Caenorhabditis elegans Cystatin cpi-1 (cpi-1)

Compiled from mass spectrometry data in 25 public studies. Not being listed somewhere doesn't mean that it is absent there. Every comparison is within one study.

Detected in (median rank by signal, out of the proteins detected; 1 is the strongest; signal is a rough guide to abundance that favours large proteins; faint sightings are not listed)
- whole worm	no. 100 of 1400 (1 study)
- gravid adult	no. 600 of 3400 (1 study)
- whole body	no. 960 of 5100 (8 studies, middle half 590 to 1800)
- dauer larva	no. 850 of 3100 (1 study)
- whole organism	no. 1000 of 3800 (7 studies, 120 to 2400)
- L4 larva	no. 1900 of 6000 (1 study)
- young adult	no. 1800 of 4900 (1 study)
- larva	no. 1600 of 3300 (1 study)
- adult worm	no. 1300 of 2100 (1 study)
- gonad	no. 1600 of 2700 (1 study)
- whole animal	no. 2300 of 4700 (4 studies, 490 to 3500)

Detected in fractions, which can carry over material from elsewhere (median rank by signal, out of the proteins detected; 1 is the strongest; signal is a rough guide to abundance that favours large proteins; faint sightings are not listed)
- whole-animal lysate, soluble fraction	no. 190 of 4000 (1 study)

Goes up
- adult day 10 vs adult day 1 [single whole adult Caenorhabditis elegans worms]: 19-fold (n=10)
- adult day 5 vs adult day 1 [single whole adult Caenorhabditis elegans worms]: 22-fold (n=11)
- day 5 vs day 1 of adulthood, wild type [whole adult C. elegans worms]: 3.2-fold (n=4)
- day 15 vs day 1 of adulthood, wild type [whole adult C. elegans worms]: 6.1-fold (n=4)
- daf-2(e1370) vs wild type, both at day 15 of adulthood [whole adult C. elegans worms]: 4.5-fold (n=4)
- adult day 12 vs adult day 2, both control RNAi [whole adult Caenorhabditis elegans worms fed E. coli HT115]: 6.7-fold (n=5)

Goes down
- mobility class C vs mobility class A [single whole aged Caenorhabditis elegans worms]: 3.5-fold (n=10)
- mobility class C vs mobility class B [single whole aged Caenorhabditis elegans worms]: 3.4-fold (n=10)
- L3 larvae (exiting dauer) vs dauer larvae [whole daf-2(e1370) mutant Caenorhabditis elegans larvae]: 4.8-fold (n=3)
- tif-1A RNAi vs control RNAi at adult day 12 [whole adult Caenorhabditis elegans worms fed E. coli HT115]: 1.7-fold (n=5)
- rpn-6 RNAi vs empty vector RNAi [whole day 5 adult Caenorhabditis elegans worms]: quantified only in Vector RNAi (n=3)
- 200 µg/mL silica nanoparticles vs water mock control [whole 4-day-old adult Caenorhabditis elegans EG1285 unc-47p::GFP GABAergic reporter worms]: 2.5-fold (n=6)